## Sus scrofa SKIC3 Tetratricopeptide repeat protein 37 [A0A287BBA7]

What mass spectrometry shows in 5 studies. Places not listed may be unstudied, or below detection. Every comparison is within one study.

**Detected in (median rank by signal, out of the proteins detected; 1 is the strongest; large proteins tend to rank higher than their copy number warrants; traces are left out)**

granulosa cells | rank 1300 of 3100 (1 study)
pancreas | rank 2100 of 6000 (1 study)
anterior pituitary cells | rank 2200 of 6400 (1 study)
lung | rank 2700 of 6100 (1 study)
cerebral cortex | rank 2600 of 4600 (1 study)
caudate nucleus | rank 3000 of 5100 (1 study)